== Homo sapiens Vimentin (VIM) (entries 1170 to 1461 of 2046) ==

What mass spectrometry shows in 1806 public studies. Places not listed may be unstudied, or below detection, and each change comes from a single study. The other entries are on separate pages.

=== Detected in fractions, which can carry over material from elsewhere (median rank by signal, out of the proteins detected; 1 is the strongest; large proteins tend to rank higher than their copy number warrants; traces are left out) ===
• frontal cortex, sarkosyl-insoluble fraction  #88 of 1400 (2 studies, 12 to 160)
• frontal cortex, high-speed pellet  #77 of 1100 (1 study)
• hippocampus, extracellular vesicles  #70 of 870 (1 study)
• LN-18 cells, culture medium  #54 of 510 (1 study)
• leukocyte- and platelet-rich fibrin, culture medium  #72 of 900 (1 study)
• metastatic melanoma tissue, extracellular vesicles  #190 of 6000 (1 study)
• Ewing sarcoma xenograft tumors, plasma membrane (Homo sapiens with Mus musculus)  #100 of 1800 (1 study)
• Huh7 cells, polysomes  #77 of 990 (1 study)
• pancreatic cells, culture medium  #47 of 370 (1 study)
• NBL-S cells, plasma membrane  #170 of 4800 (1 study)
• lens, urea-insoluble fraction  #52 of 400 (1 study)
• spinal microtissues, culture medium  #75 of 830 (1 study)
• adipose-derived mesenchymal stem cells, culture medium  #43 of 270 (1 study)
• A549 cells, culture medium  #140 of 2900 (2 studies, 72 to 210)
• HEK293 cells, culture medium  #140 of 2500 (1 study)
• MDS-L cells, nucleus  #140 of 2400 (1 study)
• MT-2 cells, extracellular vesicles (Homo sapiens with human T-lymphotropic virus 1)  #67 of 570 (1 study)
• Huh7 cells, polysomes (Homo sapiens with Poliovirus)  #89 of 990 (1 study)
• K562 cells, SMA-resistant membranes  #76 of 710 (1 study)
• U2OS cells, chromatin  #170 of 3600 (2 studies, 3 to 340)
• Huh7 cells, polysomes (Homo sapiens with Zika virus)  #89 of 960 (1 study)
• white matter, extracellular vesicles  #170 of 3500 (1 study)
• pancreatic cancer cell lines, cell surface  #170 of 3600 (1 study)
• melanoma cells, 80S monosomes  #46 of 250 (1 study)
• ARPE-19 cells, extracellular vesicles  #120 of 1700 (1 study)
• kidney machine perfusate, depleted of abundant proteins  #74 of 600 (1 study)
• fibroblasts, ribosomes  #61 of 400 (1 study)
• palmar fascia, decellularized extracellular matrix  #64 of 430 (1 study)
• HEK293T cells, lysosomes  #160 of 2700 (1 study)
• brain, sarkosyl-insoluble fraction  #160 of 2500 (1 study)
• Jurkat cells, nucleus  #140 of 1900 (1 study)
• caudate nucleus, extracellular vesicles  #91 of 840 (1 study)
• Huh7 cells, polysomes (Homo sapiens with Dengue virus)  #93 of 880 (1 study)
• middle frontal gyrus, membranes  #130 of 1700 (1 study)
• retinal pigment epithelium, mitochondria-enriched fraction  #200 of 4100 (1 study)
• ARPE-19 cells, late endosomes  #160 of 2400 (1 study)
• HEK293T cells, virus-like particles  #40 of 150 (1 study)
• HEK293 cells, nucleoplasm  #200 of 3700 (2 studies, 4 to 390)
• iPSC-derived cardiomyocytes, culture medium  #130 of 1500 (1 study)
• U-87 MG cells, histones  #59 of 320 (1 study)
• ascites, extracellular vesicles  #140 of 1600 (2 studies, 84 to 190)
• liver, RIPA-soluble fraction  #160 of 2200 (1 study)
• neutrophils, cytosol  #110 of 980 (2 studies, 15 to 210)
• skin, amyloid fibril extract  #160 of 1900 (1 study)
• hTERT-RPE1 cells, culture medium  #86 of 540 (1 study)
• frontal cortex, aggregate-depleted supernatant  #150 of 1500 (1 study)
• pancreatic stellate cells, cell surface  #160 of 1800 (1 study)
• U937 cells, culture medium  #170 of 2100 (1 study)
• Jurkat cells, SMA-resistant membranes  #150 of 1500 (1 study)
• SH-SY5Y cells, mitochondria  #210 of 3000 (1 study)
• HD-MB03 cells, nucleus  #180 of 2200 (1 study)
• SH-SY5Y cells, extracellular neuromelanin-like granules  #170 of 1900 (1 study)
• stromal vascular fraction, extracellular vesicles  #82 of 390 (1 study)
• cerebrospinal fluid, extracellular vesicles  #130 of 880 (2 studies, 10 to 250)
• prefrontal cortex, extracellular vesicles  #130 of 820 (1 study)
• HEK293T cells, extracellular vesicles  #210 of 2100 (3 studies, 200 to 550)
• MRC-5 cells, extracellular vesicles  #130 of 830 (1 study)
• pericardial fluid, depleted of abundant proteins  #92 of 380 (1 study)
• salivary pellicle, 3-min pellicle  #100 of 440 (1 study)
• apoptotic bodies, extracellular vesicles  #230 of 2200 (1 study)
• B cells, cell surface  #97 of 380 (1 study)
• HL-60 cells, nucleus  #200 of 1600 (2 studies, 36 to 370)
• plasma cells, cell surface  #310 of 3500 (1 study)
• activated naive B cells, organelles  #120 of 470 (1 study)
• colorectal cancer organoids, culture medium  #320 of 3700 (1 study)
• fibroblasts, virions (human cytomegalovirus with Homo sapiens)  #110 of 400 (1 study)
• B cells, cell surface (Homo sapiens with Human gammaherpesvirus 4)  #110 of 410 (1 study)
• NB-EBC1 cells, plasma membrane  #380 of 5000 (1 study)
• HUVEC, extracellular vesicles (Homo sapiens with Zika virus)  #140 of 660 (1 study)
• glioma cells, extracellular vesicles  #170 of 980 (1 study)
• endometrial tumor, extracellular vesicles  #170 of 900 (1 study)
• HEK293 cells, extracellular vesicles  #160 of 770 (1 study)
• HEK293T cells, mitochondria  #320 of 2800 (3 studies, 76 to 350)
• blood plasma, extracellular vesicles  #190 of 930 (3 studies, 170 to 750)
• platelets, secretome  #270 of 1900 (1 study)
• MDA-MB-231 cells, cell surface  #130 of 450 (1 study)
• keratinocytes, culture medium  #230 of 1400 (2 studies, 210 to 250)
• amniotic fluid, depleted of abundant proteins (Homo sapiens with Human cytomegalovirus)  #190 of 960 (1 study)
• saliva, extracellular vesicles  #210 of 1100 (1 study)
• HEK293T cells, mitoribosomes  #150 of 580 (1 study)
• cerebral cortex, synaptoneurosomes  #460 of 5400 (1 study)
• blood serum, depleted of abundant proteins  #220 of 1200 (1 study)
• iPSC-derived cortical neurons, insoluble fraction  #380 of 3200 (1 study)
• bone marrow, extracellular vesicles  #210 of 950 (1 study)
• K562 cells, extracellular vesicles  #240 of 1200 (1 study)
• HEK293F cells, sucrose cushion pellet  #310 of 2000 (1 study)
• C91/PL cells, virions (Homo sapiens with Human T-lymphotropic virus 1)  #320 of 2100 (1 study)
• HCC4006 cells, culture medium  #200 of 850 (1 study)
• blood, depleted of abundant proteins  #230 of 1100 (1 study)
• cerebral cortex, sarkosyl-insoluble fraction  #310 of 1800 (1 study)
• neuroblastoma xenograft, plasma membrane  #470 of 4300 (1 study)
• LAPC-4 cells, extracellular vesicles  #590 of 5600 (1 study)
• K562 cells, mitochondria insoluble fraction  #420 of 2700 (1 study)
• cingulate gyrus, sarkosyl-insoluble fraction  #270 of 1100 (1 study)
• SW480 cells, culture medium  #600 of 5100 (1 study)
• skeletal muscle, mitochondria-enriched fraction  #280 of 1100 (1 study)
• MCF-7 cells, extracellular vesicles  #330 of 1500 (2 studies, 23 to 640)
• HL-60 cells, SMA-resistant membranes  #320 of 1400 (1 study)
• substantia nigra, neuromelanin granules  #370 of 1800 (1 study)
• HF-TERT fibroblasts, cell surface (Homo sapiens with human cytomegalovirus)  #360 of 1700 (1 study)
• THP-1 cells, culture medium  #390 of 2000 (1 study)
• substantia nigra pars compacta, neuromelanin granules  #310 of 1200 (1 study)
• BxPC-3 cells, culture medium  #460 of 2600 (1 study)
• LNCaP cells, extracellular vesicles  #590 of 3800 (1 study)
• HAP1 cells, mitochondria  #520 of 2700 (1 study)
• MCF-12F cells, mitochondria  #450 of 2100 (1 study)
• HEK293 cells, soluble fraction  #670 of 4300 (1 study)
• K562 cells, mitochondria  #590 of 3100 (1 study)
• MIA PaCa-2 cells, cell surface  #390 of 1300 (1 study)
• virions (Zaire ebolavirus with Homo sapiens)  #650 of 3300 (1 study)
• MOLM-14 cells, extracellular vesicles  #640 of 2800 (1 study)
• KM12L4a cells, culture medium  #680 of 2700 (1 study)
• blood plasma, depleted of abundant proteins  #620 of 2200 (3 studies, 140 to 640)
• K562 cells, mitochondria soluble fraction  #650 of 2200 (1 study)
• SK-N-BE(2)-C cells, plasma membrane  #1000 of 4900 (1 study)
• Expi293F cells, extracellular vesicles  #810 of 2900 (1 study)
• induced pluripotent stem cells, mitochondria-enriched membranes  #970 of 3300 (1 study)
• brain white matter, myelin  #1200 of 4600 (1 study)

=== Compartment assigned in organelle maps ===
• cytoplasm  MRC-5 cells, fibroblasts
• nucleus  U2OS cells, SGBS preadipocytes, THP-1 cells

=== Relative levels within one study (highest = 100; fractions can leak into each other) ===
• thyroid cancer cells 100, central nervous system cancer cell lines 92, skin cancer cell lines 59, kidney cancer cell lines 56, down to stomach cancer cell lines 6
• HBMEC/ciB cells crude membranes 100, HBMEC/ciB cells plasma membrane 91, hCMEC/D3 cells crude membranes 84, hCMEC/D3 cells plasma membrane 48
• BT-549 cells 100, HCC1569 cells 66, HCC1187 cells 15, HCC1937 cells 12, down to LCC2 cells 10
• MDA-MB-157 cells 100, HCC1143 cells 41, HCC38 cells 19, SUM149PT cells 18, down to T47D cells 10
• BT-549 cells 100, MDA-MB-231 cells 79, HCC2157 cells 42, HCC1937 cells 23, down to MDA-MB-468 cells 20
• PANC-1 cells 100, HPNE cells 99, BxPC-3 cells 8
• neural progenitor cells 100, cortical neurons 10, induced pluripotent stem cells 1
• hepatic stellate cells 100, liver sinusoidal endothelial cells 60, Kupffer cells 46, hepatocytes 4
• foreskin fibroblasts 100, embryoid bodies 20, induced pluripotent stem cells 10
• induced pluripotent stem cells 100, HT-29 cells 16, RKO cells 7
• foreskin fibroblasts 100, embryoid bodies 18, embryonic stem cells 13
• foreskin fibroblasts 100, embryoid bodies 13, embryonic stem cells 12
• KOPN-8 cells cell surface 100, BEL-1 cells cell surface 57, SEM cells cell surface 45, REH cells cell surface 38, down to TOM-1 cells cell surface 21
• MM1 cells 100, RS4;11 cells 89, SD-1 cells 85, OCI-AML2 cells 79, down to Kasumi-1 cells 1
• RPMI-7951 cells 100, A375 cells 21, SH-4 cells 19, SK-MEL-1 cells 15, down to SK-MEL-3 cells 11
• TALL-104 cells 100, CCRF-HSB-2 cells 61, Kasumi-2 cells 47, PEER cells 47, down to TANOUE cells 14
• MDA-MB-231 cells extracellular vesicles 100, ZR-75 cells extracellular vesicles 12, MCF7 cells extracellular vesicles 3, MDA-MB-453 cells extracellular vesicles 2
• SU.86.86 cells 100, COR-L24 cells 23, KYSE-270 cells 6, TT cells 2
• foreskin fibroblasts 100, 2102Ep cells 17, embryonic stem cells 1
• dorsal subventricular zone 100, spinal cord 83, cerebellar cortex 61, cerebellar white matter 60, down to striatum 17
• HFE cells 100, NUGC cells 1, MKN cells 1
• HUVEC 100, iPSC-derived endothelial cells 91, induced pluripotent stem cells 1
• fractions of trophectoderm stem cells: whole 100, nanovesicles 77, extracellular vesicles 5
• SK-N-AS cells 100, HEK293T cells 16, Jurkat cells 6, CAL-33 cells 1
• skull 100, vertebra 74, pelvis 44
• adipocytes 100, white adipose tissue 90, stromal vascular fraction 39
• RPE1 cells 100, U2OS cells 35, HEK293T cells 9, HCT116 cells 2
• HLE cells 100, HLF cells 94, Huh7 cells 44, Hep3B cells 34, down to HepG2 cells 1
• SK-MEL-147 cells 100, LPS141 cells 55, SK-MEL-2 cells 52, BLM cells 47, down to MCF7 cells 1
• U266 cells extracellular vesicles 100, MM.1S cells extracellular vesicles 98, H929 cells extracellular vesicles 36
• cancer-associated fibroblasts culture medium 100, lung cancer cell lines culture medium 63, colorectal cancer cell lines culture medium 30, pancreatic cancer cell lines culture medium 26
• PANC-1 cells 100, AsPC-1 cells 72, MIA PaCa-2 cells 69, SW1990 cells 53, down to HPAC cells 1
• GAMG cells 100, A549 cells 71, HEK293 cells 51, K562 cells 35, down to RKO cells 1
• HLE cells 100, HLF cells 93, Huh7 cells 44, PH5CH-LTm cells 35, down to HepG2 cells 1
• NCI-H23 cells culture medium 100, NCI-H1975 cells culture medium 56, NCI-H1437 cells culture medium 5
• NLF cells 100, SH-SY5Y cells 50, NBL-S cells 15
• GIN8 cells membranes 100, GIN28 cells membranes 61, GIN31 cells membranes 44, astrocytes membranes 43
• ES-2 cells 100, SK-OV-3 cells 91, A2780 cells 60, KURAMOCHI cells 50, down to NIH:OVCAR-3 cells 2
• gastric tumor tissue immune cells 100, gastric tumor stroma 93, gastric tumor tissue 20
• MDA-MB-231 cells mitochondria 100, MCF-12F cells mitochondria 2, T47D cells mitochondria 1
• K562 cells 100, MOLM-16 cells 18, NOMO-1 cells 5
• MDA-MB-231 cells 100, BT-549 cells 76, MCF10A cells 33
• fractions of HEK293T cells: microsomes 100, REEP5-positive ER membrane vesicles 31, whole 20
• fractions of aorta: anion exchange early peak 100, anion exchange late peak 72, whole extract 28
• fractions of aorta: anion exchange late peak 100, whole extract 42, heparin cation exchange peak 3
• fractions of MDA-MB-231 cells: large extracellular vesicles 100, blebbisomes 96, motile vesicles 53, small extracellular vesicles 41

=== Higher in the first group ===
• PTGES3 CRISPRi knockdown vs control sgRNA [human 22Rv1 prostate cancer cells expressing CRISPRi]: 1.8-fold (n=3)
• gemcitabine plus cisplatin-resistant derivative vs parental line [human 5637 bladder cancer cells]: 28-fold (n=3)
• CR-1-31-B (10 nM, 36 h) vs DMSO [human A375 melanoma cells]: 1.7-fold (n=4)
• doxycycline-induced EWSR1-FLI1 knockdown vs untreated [human A673 Ewing sarcoma cells with doxycycline-inducible EWSR1-FLI1 shRNA]: 2.9-fold (n=3)
• TGF-β1 (2 ng/ml, days 7-13) vs untreated, both at day 13 [primary human alveolar type 2 epithelial cells cultured in decellularized human lung slices (newly synthesized proteins)]: 13-fold (n=4)
• 7 days storage vs immediate processing, citrate tube [large extracellular vesicles isolated from blood plasma of healthy adults]: 330-fold (n=3)
• COVID-19 patients vs healthy controls [high-abundance-protein-depleted serum from adult humans]: 1.3-fold (n=7)
• active MSC-EV preparations vs platelet lysate EV control [extracellular vesicles from conditioned medium of human bone marrow mesenchymal stromal cells vs extracellular vesicles prepared from unconditioned platelet lysate-supplemented culture medium]: 7.4-fold (n=3)
• BT-549 triple-negative breast cancer cells vs non-tumorigenic MCF-10A cells [human BT-549 breast cancer cells vs human MCF-10A breast epithelial cells]: 2.3-fold (n=9)
• hESC-macrophage engraftment vs no macrophages, day 3 [engineered cardiac microtissues from human embryonic stem cell-derived cardiomyocytes and fibroblasts]: 2-fold (n=7)
• hESC-macrophage engraftment vs no macrophages, day 14 [engineered cardiac microtissues from human embryonic stem cell-derived cardiomyocytes and fibroblasts]: 2.7-fold (n=9)
• iTreg vs Th0 polarization, both at 5 days [human CD4+ T cells isolated from blood and cultured in vitro]: 1.6-fold (n=3)
• day 25 vs day 0 of differentiation [human cerebral organoids derived from stem cells]: 2.1-fold (n=4)
• day 43 vs day 0 of differentiation [human cerebral organoids derived from stem cells]: 3.8-fold (n=4)
• day 70 vs day 0 of differentiation [human cerebral organoids derived from stem cells]: 4.4-fold (n=4)
• day 120 vs day 0 of differentiation [human cerebral organoids derived from stem cells]: 5.3-fold (n=4)
• subarachnoid hemorrhage vs control [cerebrospinal fluid from human patients]: 2-fold (n=4)
• doxycycline-induced EWSR1-FLI1 knockdown vs untreated [human CHLA-10 Ewing sarcoma cells with doxycycline-inducible EWSR1-FLI1 shRNA]: 2.5-fold (n=3)
• colorectal cancer vs adenoma [colorectal carcinoma tissue vs colorectal adenoma tissue]: 1.7-fold (n=30)
• cortical organoids (IDMA medium) vs undifferentiated iPSCs [10-week cortical organoids differentiated from human induced pluripotent stem cells vs human induced pluripotent stem cells (UCLiOO017-A-1 line)]: 12-fold (n=3)
• cortical organoids (BrainPhys medium) vs undifferentiated iPSCs [10-week cortical organoids differentiated from human induced pluripotent stem cells vs human induced pluripotent stem cells (UCLiOO017-A-1 line)]: 7.5-fold (n=3)
• Plasmax vs DMEM culture medium [human CRL-1620 brain cancer cells]: 1.8-fold (n=3)
• Plasmax vs EMEM culture medium [human CRL-1620 brain cancer cells]: 1.7-fold (n=3)
• PIM3 overexpression vs empty vector control [stably transduced human cultured cells]: 1.9-fold (n=3)
• cysteine vs untreated [human cultured cells]: 2-fold (n=3)
• P2 + P5 peptides vs untreated [secreted proteins in serum-free culture supernatant of primary human dermal fibroblasts]: 2.3-fold (n=3)
• embryoid bodies vs iPSCs [embryoid bodies differentiated from human hi12 iPSCs vs human hi12 induced pluripotent stem cells]: 2-fold (n=3)
• embryoid body differentiation vs undifferentiated stem cells [embryoid bodies differentiated from human H9 embryonic stem cells vs human H9 embryonic stem cells]: 1.4-fold (n=3)
• UVA irradiation (7 days) vs unirradiated [primary normal human epidermal keratinocytes (NHEK) expanded in culture]: 2.1-fold (n=3)
• active eosinophilic esophagitis vs controls without active disease [esophageal biopsies from people]: 1.7-fold (n=15)
• Barrett's esophagus vs normal esophagus [esophageal biopsies from humans]: 5.8-fold (n=5)
• eosinophilic esophagitis vs healthy control [esophageal epithelial biopsies from adults]: 2-fold (n=10)
• doxycycline-induced EWSR1-FLI1 knockdown vs untreated [human EW-1 Ewing sarcoma cells with doxycycline-inducible EWSR1-FLI1 shRNA]: 1.9-fold (n=3)
• doxycycline-induced EWSR1-FLI1 knockdown vs untreated [human EW-22 Ewing sarcoma cells with doxycycline-inducible EWSR1-FLI1 shRNA]: 1.7-fold (n=3)
• doxycycline-induced EWSR1-FLI1 knockdown vs untreated [human EW-24 Ewing sarcoma cells with doxycycline-inducible EWSR1-FLI1 shRNA]: 1.7-fold (n=3)
• doxycycline-induced EWSR1-ERG knockdown vs untreated [human EW-3 Ewing sarcoma cells with doxycycline-inducible EWSR1-ERG shRNA]: 3.2-fold (n=3)
• doxycycline-induced EWSR1-FLI1 knockdown vs untreated [human EW-7 Ewing sarcoma cells with doxycycline-inducible EWSR1-FLI1 shRNA]: 2.3-fold (n=3)
• cerebral amyloid angiopathy vs non-demented controls (Braak 0-3) [frontal cortex tissue homogenates from human donors]: 1.8-fold (n=5)
• YRDC knockdown vs control knockdown, both in high threonine medium [human GSC456 glioblastoma stem cells]: 1.7-fold (n=4)
• gefitinib-resistant HCC827/GR vs parental HCC827 [human HCC827 lung adenocarcinoma cells]: 9-fold (n=3)
• CSC-enriched spheroids in serum-free 3D culture vs adherent parental cells in serum-containing medium [human HCT116 colorectal cancer cells]: 190-fold (n=3)
• AAV5 triple transfection (72 h) vs mock transfection [human FreeStyle 293-F (HEK293) suspension cells]: 2.1-fold (n=3)
• MRPS27 knockout vs wild type [human HEK293 cells]: 2.8-fold (n=4)
• MRPS31 knockout vs wild type [human HEK293 cells]: 3.1-fold (n=4)
• Tim8b knockout vs wild type, both untreated [cytosolic fraction of human HEK293 cells]: 1.8-fold (n=3)
• Tim8b knockout vs wild type, both untreated [human HEK293 cells]: 1.6-fold (n=3)
• COX6B1 knockout vs wild type [human HEK293 cells]: 2.7-fold (n=3)
• ATP5F1B knockout vs wild type [human HEK293 cells]: 3.3-fold (n=3)
• hypoxia (1% O2, 1 week) vs normoxia (21% O2) [human HEK293 wild-type cells]: 2.1-fold (n=3)
• chronic heat stress 39 °C for 4 days vs 37 °C, wild type [human HEK293T cells]: 1.8-fold (n=3)
• chronic heat stress 39 °C for 4 days vs 37 °C, Hsp90α knockout [human HEK293T cells]: 1.8-fold (n=3)
• DMAC1 knockout vs wild type [human HEK293T cells]: 1.7-fold (n=3)
• NDUFB10 knockout vs wild type [human HEK293T cells]: 1.6-fold (n=3)
• PNPLA3-I148M vs wild-type PNPLA3 [human Hep3B hepatoma cells with endogenous PNPLA3 (HiBiT-tagged)]: 1.4-fold (n=8)
• day 12 of hepatogenic differentiation vs day 0 undifferentiated [human induced pluripotent stem cells undergoing hepatogenic differentiation]: 24-fold (n=4)
• day 12 of HC3X differentiation vs day 0 undifferentiated [human induced pluripotent stem cells undergoing hepatogenic differentiation]: 28-fold (n=4)
• day 20 of HC3X differentiation vs day 0 undifferentiated [human induced pluripotent stem cells undergoing hepatogenic differentiation]: 19-fold (n=4)
• HNF4A SUMO consensus motif mutant (K365R, D367A) vs wild type, at day 9 [hepatic progenitor cells (day 9 of differentiation) derived from human embryonic stem cells]: 2-fold (n=4)
• HNF4A DNA-binding domain deletion vs wild type, at day 16 [immature hepatocytes (day 16 of differentiation) derived from human embryonic stem cells]: 2.7-fold (n=4)
• two weeks vs one week in culture, untreated [3D spheroids of primary human hepatocytes]: 3.7-fold (n=3)
• vaccinia virus infection (18 h) vs mock [human HFFF-TERT fibroblasts, cell-surface glycoprotein enrichment]: 2.5-fold (n=2)
• tangle-bearing neurons from Alzheimer's disease vs control neurons [laser-microdissected hippocampal neurons (CA1 and subiculum) from post-mortem human brain]: 2-fold (n=11)
• ionizing radiation-induced senescence vs proliferating cells [human hTERT RPE-1 retinal pigment epithelial cells]: 1.7-fold (n=4)
• Zika virus infection vs mock, in empty-vector control cells [human Huh7.5 hepatoma cells transduced with lentivirus]: 1.7-fold (n=4)
• replicative senescent vs proliferative, both ATP-supplemented [NP-40-soluble fraction of human IMR90 lung fibroblasts]: 1.8-fold (n=4)
• induced hepatocytes vs iPSCs, both control [induced hepatocytes differentiated from human iPSCs in culture vs human induced pluripotent stem cells]: 5.5-fold (n=5)
• Ngn2-induced neurons (18 days) vs hiPSCs [human hiPSC-derived Ngn2-induced neurons vs human hiPSCs]: 14-fold (n=2)
• differentiation time point 10 vs time point 1 [human iPSC-derived NGN2-induced glutamatergic neurons]: 3.7-fold (n=2)
• day 6 vs day 0 of neuronal differentiation [H9 human embryonic stem cells differentiating into induced neurons by NGN2 induction]: 1.9-fold (n=2)
• day 8 vs day 0 of neuronal differentiation [H9 human embryonic stem cells differentiating into induced neurons by NGN2 induction]: 2.7-fold (n=2)
• day 10 vs day 0 of neuronal differentiation [H9 human embryonic stem cells differentiating into induced neurons by NGN2 induction]: 2.8-fold (n=2)
• day 12 vs day 0 of neuronal differentiation [H9 human embryonic stem cells differentiating into induced neurons by NGN2 induction]: 2.4-fold (n=2)
• day 14 of neuronal induction vs undifferentiated iPSCs [human iPSC-derived cells carrying doxycycline-inducible NGN2, cultured feeder-free]: 1.8-fold (n=3)
• Crohn's disease vs healthy control [intestinal biopsies (ileum or colon) from newly diagnosed, treatment-naive patients and healthy controls]: 1.7-fold (n=67)
• iPSC-derived endothelial cells (day 21) vs undifferentiated iPSCs [human iPSC-derived endothelial cells vs human induced pluripotent stem cells]: 79-fold (n=3)
• day 7 of neuronal differentiation vs undifferentiated iPSCs [human KOLF2.1J iPSCs differentiated into neurons in culture]: 1.6-fold (n=5)
• day 10 of neuronal differentiation vs undifferentiated iPSCs [human KOLF2.1J iPSCs differentiated into neurons in culture]: 3.5-fold (n=5)
• day 14 of neuronal differentiation vs undifferentiated iPSCs [human KOLF2.1J iPSCs differentiated into neurons in culture]: 6.7-fold (n=5)
• day 21 of neuronal differentiation vs undifferentiated iPSCs [human KOLF2.1J iPSCs differentiated into neurons in culture]: 10-fold (n=5)
• day 28 of neuronal differentiation vs undifferentiated iPSCs [human KOLF2.1J iPSCs differentiated into neurons in culture]: 10-fold (n=5)
• day 3 vs day 0 of doxycycline-induced NGN3 differentiation [human NGN3-inducible iPSC-derived neurons (NGN3m line) differentiated in culture]: 3.3-fold (n=3)
• day 5 vs day 0 of doxycycline-induced NGN3 differentiation [human NGN3-inducible iPSC-derived neurons (NGN3m line) differentiated in culture]: 3.7-fold (n=3)
• day 4 of differentiation vs day 0 iPSCs [human Ff-I01 iPSCs differentiated into hepatocyte-like cells in 2D culture]: 3.8-fold (n=2)
• day 7 of differentiation vs day 0 iPSCs [human Ff-I01 iPSCs differentiated into hepatocyte-like cells in 2D culture]: 2.4-fold (n=3)
• day 11 of differentiation vs day 0 iPSCs [human Ff-I01 iPSCs differentiated into hepatocyte-like cells in 2D culture]: 1.9-fold (n=3)
• day 13 of differentiation vs day 0 iPSCs [human Ff-I01 iPSCs differentiated into hepatocyte-like cells in 2D culture]: 6.2-fold (n=3); this study has 2 more such comparisons
• PMA vs untreated, in SNORD127-inactivated cells [human K562 cells with SNORD127 gene inactivated]: 4.2-fold (n=3)
• PMA vs untreated, in SNORD98-inactivated cells [human K562 cells with SNORD98 gene inactivated]: 4-fold (n=4)
• PMA vs untreated, in SNORD91A-inactivated cells [human K562 cells with SNORD91A gene inactivated]: 5.3-fold (n=4)
• MYLIP knockdown vs non-targeting control [lysosomes isolated by Lyso-IP from human K562 CRISPRi cells (total lysosomal extract)]: 1.6-fold (n=3)
• T-cell-mediated rejection vs stable graft function control [formalin-fixed paraffin-embedded kidney transplant biopsies from patients]: 2.2-fold (n=5, technical repeats)
• polyomavirus BK nephropathy vs stable graft function control [formalin-fixed paraffin-embedded kidney transplant biopsies from patients]: 4.9-fold (n=5, technical repeats)
• diabetic kidney disease vs non-diseased kidney [formalin-fixed paraffin-embedded kidney explant tissue from humans]: 2.3-fold (n=5)
• day 34 vs day 22 of differentiation [kidney organoids differentiated from human induced pluripotent stem cells]: 1.5-fold (n=3)
• RUNX1 depletion vs control [RNA-crosslinked protein interphase (OOPS) from human KU812 cells]: 2.9-fold (n=3)
• HFrEF without right ventricular dysfunction vs non-failing donor hearts [left ventricular myocardium of human hearts]: 4.4-fold (n=10)
• HFrEF with right ventricular dysfunction vs non-failing donor hearts [left ventricular myocardium of human hearts]: 8.4-fold (n=10)
• lymphocyte-rich hepatocellular carcinoma vs adjacent normal tissue [formalin-fixed paraffin-embedded liver tissue from patients with hepatocellular carcinoma]: 2.4-fold (n=13)
• severe alcohol-related hepatitis vs healthy liver [RIPA-soluble protein fraction of human liver tissue]: 5-fold (n=11)
• alcohol-related cirrhosis vs healthy liver [RIPA-soluble protein fraction of human liver tissue]: 3-fold (n=11)
• severe alcohol-related hepatitis vs alcohol-related cirrhosis [RIPA-soluble protein fraction of human liver tissue]: 1.7-fold (n=12)
• NASH vs healthy liver [liver biopsies from adults]: 3.1-fold (n=4)
• autoimmune hepatitis vs metabolic dysfunction-associated steatotic liver disease [liver tissue of adults]: 1.6-fold (n=15)
• day 15 of differentiation vs day 0, wild type [human LUHMES cells differentiated towards neurons in culture]: 1.8-fold (n=3)
• A-83-01 vs no inhibitor, both with TGFb [human LX2 hepatic stellate cells]: 1.6-fold (n=3)
• 25% cell-free amniotic fluid vs none, both with TGFb [human LX2 hepatic stellate cells]: 1.7-fold (n=3)
• M1 macrophages vs monocytes [monocyte-derived myeloid cells from healthy human blood donors vs monocytes from healthy human blood donors]: 2.6-fold (n=3)
• M2 macrophages vs monocytes [monocyte-derived myeloid cells from healthy human blood donors vs monocytes from healthy human blood donors]: 2.8-fold (n=3)
• TGF-β1 (10 days) vs untreated [human MCF10A cells]: 2.5-fold (n=2)
• palbociclib (7 days) vs DMSO [serum-free culture medium of human MDA-MB-231 breast cancer cells]: 2-fold (n=3)
• MDA-MB-231 triple-negative breast cancer cells vs non-tumorigenic MCF-10A cells [human MDA-MB-231 breast cancer cells vs human MCF-10A breast epithelial cells]: 3-fold (n=9)
• formalin-fixed paraffin-embedded vs fresh frozen preservation [WHO grade I meningioma tumour tissue from patients]: 2.4-fold (n=8)
• doxycycline-induced EWSR1-FLI1 knockdown vs untreated [human MHH-ES-1 Ewing sarcoma cells with doxycycline-inducible EWSR1-FLI1 shRNA]: 6.4-fold (n=3)
• wild-type COX4I1 cDNA vs empty vector [mitochondria isolated from COX4I1-knockout human MOLM-13 leukemia cells]: 1.3-fold (n=3)
• HSV-2 infection (16 h) vs mock infection [monocyte-derived mature dendritic cells generated in culture from human blood]: 3.8-fold (n=3)
• differentiation time point 10 vs time point 1 [human iPSC-derived patterned motor neurons]: 2.1-fold (n=2)
• IFN-γ (48 h) vs no IFN-γ, both with negative control siRNA [human NCI-H1944 lung adenocarcinoma cells]: 1.5-fold (n=3)
• IFN-γ (48 h) vs no IFN-γ, both with PTP4A1 siRNA [human NCI-H1944 lung adenocarcinoma cells]: 1.3-fold (n=3)
• neural progenitor cells vs pluripotent stem cells [neural progenitor cells differentiated from human induced pluripotent stem cells vs human induced pluripotent stem cells]: 73-fold (n=6)
• day 21 neural stem cells vs day 0 iPSCs [3D neural stem cell spheroids derived from human SBAD2 iPSCs by neural induction vs human SBAD2 induced pluripotent stem cells]: 4.7-fold (n=5)
• PAR2 agonist AC 264613 (100 µM, 3 h) vs untreated [neutrophil extracellular traps released by human blood neutrophils]: 2.8-fold (n=3)
• doxycycline-induced CDS2 knockout vs DMSO vehicle [human OMM2.5 uveal melanoma cells expressing Cas9 with a doxycycline-inducible CDS2 sgRNA]: 1.3-fold (n=3)
• pancreatic ductal adenocarcinoma vs normal [formalin-fixed paraffin-embedded pancreas tissue from people]: 2.1-fold (n=9)
• PC3 prostate cancer cells vs benign RWPE-1 cells, both in MEM [human PC3 prostate cancer cells vs human RWPE-1 benign prostate epithelial cells]: 190-fold (n=3)
• cisplatin-induced drug-resistant cells vs parental [single human PC3 prostate cancer cells]: 2.2-fold (n=72)
• doxycycline-induced EWSR1-FLI1 knockdown vs untreated [human POE Ewing sarcoma cells with doxycycline-inducible EWSR1-FLI1 shRNA]: 1.9-fold (n=3)